Glutamine--fructose-6-phosphate aminotransferase [isomerizing] (glmS) in Pseudomonas aeruginosa [Q9HT25]

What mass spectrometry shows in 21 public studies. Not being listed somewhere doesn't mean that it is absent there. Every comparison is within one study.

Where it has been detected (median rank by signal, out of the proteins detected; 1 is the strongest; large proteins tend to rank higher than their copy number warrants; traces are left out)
* pellicle biofilm	rank 190 of 1800 (1 study)
* cultured cells (Pseudomonas aeruginosa with Pseudomonas phage WCHPA-P1)	rank 290 of 3400 (1 study)
* cultured cells (Pseudomonas aeruginosa with Pseudomonas phage phiKZ)	rank 290 of 3000 (2 studies, 230 to 360)
* cultured cells	rank 480 of 2700 (15 studies, middle half 380 to 550)
* intracellular in epithelial cells (Pseudomonas aeruginosa with Homo sapiens)	rank 850 of 4200 (1 study)

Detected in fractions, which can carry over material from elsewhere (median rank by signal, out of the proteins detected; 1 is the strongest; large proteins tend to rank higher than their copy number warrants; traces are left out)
* cultured cells, cell surface	rank 180 of 930 (1 study)
* cultured cells, culture medium	rank 160 of 590 (1 study)
* cultured cells, soluble fraction	rank 480 of 2200 (1 study)
* cultured cells, membranes	rank 920 of 3600 (1 study)

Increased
* nutrient-replete growth vs 48 h nitrogen starvation [Pseudomonas aeruginosa UCBPP-PA14 cells in MOPS minimal medium]: 3.1x (n=4)